== BP2581 – Uncharacterized protein, Bordetella pertussis ==

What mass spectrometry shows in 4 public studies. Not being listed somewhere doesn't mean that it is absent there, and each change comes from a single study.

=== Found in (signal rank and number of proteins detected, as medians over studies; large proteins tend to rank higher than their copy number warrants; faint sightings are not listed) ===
• cultured cells: rank 490 of 1500 (4 studies, 180 to 590)

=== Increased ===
• Bordetella pertussis Tohama I cultured in Steiner-Scholte medium; hfq deletion vs wild type, both in iron-replete medium: 1.6-fold (n=4)
• Bordetella pertussis Tohama I cultured in Steiner-Scholte medium; hfq deletion vs wild type, both in iron-depleted medium: 1.6-fold (n=4)